## Proteins co-purifying with catalytically inactive Flag-ZUP1 in human HEK293 cells

ZUP1 is a deubiquitinase that cuts K63-linked ubiquitin chains, and the study links it to removal of replication protein A (RPA) from single-stranded DNA by p97/VCP. Here a Flag-tagged ZUP1 carrying a cysteine-to-alanine substitution in its active site, which abolishes cleavage, was expressed at a relatively high level in HEK293 cells and captured on anti-Flag beads. The capture was compared with that from cells carrying an empty vector.

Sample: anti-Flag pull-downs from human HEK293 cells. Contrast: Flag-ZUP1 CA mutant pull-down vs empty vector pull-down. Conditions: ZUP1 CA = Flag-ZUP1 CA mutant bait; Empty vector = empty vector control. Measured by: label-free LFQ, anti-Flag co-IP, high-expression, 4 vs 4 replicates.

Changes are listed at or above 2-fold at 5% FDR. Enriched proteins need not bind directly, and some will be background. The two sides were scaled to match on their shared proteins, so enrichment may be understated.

Of 276 proteins compared, 28 were enriched.

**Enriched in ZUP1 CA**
Transitional endoplasmic reticulum ATPase (VCP): 190×, 4/4 agree; X-ray repair cross-complementing protein 5 (XRCC5): 11×, 4/4 agree; X-ray repair cross-complementing protein 6 (XRCC6): 5.4×, 4/4 agree; Poly [ADP-ribose] polymerase 1 (PARP1): 4.3×, 4/4 agree; Replication factor C subunit 1 (RFC1): 4.1×, 4/4 agree; Heat shock cognate 71 kDa protein (HSPA8): 2.2×, 4/4 agree; Heat shock 70 kDa protein 1A (HSPA1A/HSPA1B): 2.1×, 4/4 agree; Endoplasmic reticulum chaperone BiP (HSPA5): 2.1×, 4/4 agree; Histone H4 (H4C1): 2.1×, 4/4 agree; ATP-binding cassette sub-family D member 3 (ABCD3): 2×, 4/4 agree.

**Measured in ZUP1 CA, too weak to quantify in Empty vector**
Polyubiquitin-C (UBC/UBB/UBA52): 4/4 replicates; Zinc finger-containing ubiquitin peptidase 1 (ZUP1): 4/4 replicates; Single-stranded DNA-binding protein, mitochondrial (SSBP1): 4/4 replicates; Replication protein A 32 kDa subunit (RPA2): 4/4 replicates; Replication protein A 14 kDa subunit (RPA3): 4/4 replicates; Replication protein A 70 kDa DNA-binding subunit (RPA1): 4/4 replicates; E3 ubiquitin-protein ligase UBR5 (UBR5): 4/4 replicates; Ubiquitin carboxyl-terminal hydrolase 11 (USP11): 4/4 replicates; Melanoma-associated antigen D1 (MAGED1): 4/4 replicates; Large proline-rich protein BAG6 (BAG6): 4/4 replicates; E3 ubiquitin-protein ligase UBR4 (UBR4): 4/4 replicates; TRPM8 channel-associated factor 1 (TCAF1): 4/4 replicates; Nucleosome assembly protein 1-like 1 (NAP1L1): 4/4 replicates; Vimentin (VIM): 4/4 replicates.
FAS-associated factor 2 (FAF2): 4/4 replicates; Cullin-3 (CUL3): 4/4 replicates; E3 ubiquitin-protein ligase UBR2 (UBR2): 4/4 replicates; E3 ubiquitin-protein ligase HERC2 (HERC2): 4/4 replicates.

VCP dominates the enriched proteins, and RPA1, RPA2 and RPA3 were detected only with the mutant bait, showing that binding to these partners does not need catalytic activity. Several E3 ubiquitin ligases (UBR4, UBR5, HERC2) were detected only with the bait. Ku70/Ku80 and PARP1 bind DNA ends and may co-purify through DNA rather than by direct contact.